Plasmodium falciparum PF3D7_0315100 – Eukaryotic translation initiation factor 4E

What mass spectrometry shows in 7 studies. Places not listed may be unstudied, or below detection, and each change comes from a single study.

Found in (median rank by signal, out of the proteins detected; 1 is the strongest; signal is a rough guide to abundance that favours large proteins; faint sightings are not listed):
* asexual blood stage (Plasmodium falciparum with Homo sapiens) | #380 of 5900 (1 study)
* gametocytes | #340 of 4300 (1 study)
* cultured cells | #320 of 3800 (2 studies, 230 to 410)
* stage V gametocytes | #400 of 2300 (1 study)
* cultured cells (Plasmodium falciparum with Homo sapiens) | #780 of 2500 (1 study)

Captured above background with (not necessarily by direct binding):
* BDP1-GFP pull-down vs control beads, in GFP-trap pull-downs from nuclear extract of mixed-stage asexual Plasmodium falciparum 3D7 parasites: 3x (n=4)
* PfSAMS-GFP-BirA pull-down vs wild-type NF54 control pull-down, in streptavidin pull-downs from schizont-stage Plasmodium falciparum NF54 parasites cultured in human erythrocytes: 2.7x (n=3)